Title: ABC transporter, ATP-binding protein (SAUSA300_2103), Staphylococcus aureus [A0A0H2XFV4]

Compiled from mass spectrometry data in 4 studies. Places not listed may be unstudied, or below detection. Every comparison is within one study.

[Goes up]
- Stk1 (pknB) disruption vs control sdrE disruption, in Staphylococcus aureus USA300 JE2 transposon mutants grown overnight in Todd Hewitt broth: 2.5-fold (n=4)
- 6 h vs 3 h of growth, in cells of Staphylococcus aureus USA300 LAC grown in TSB: 1.6-fold (n=4)
- 16 h vs 3 h of growth, in cells of Staphylococcus aureus USA300 LAC grown in TSB: 1.9-fold (n=4)

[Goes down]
- 500 µM 2,2-dipyridyl (6 h) vs untreated, in Staphylococcus aureus USA300 LAC wild-type cells grown in TSB: 2-fold (n=3)
- 6 µM L15 (5 h) vs DMSO, in Staphylococcus aureus USA300 Lac (JE2) cells: 1.8-fold (n=4)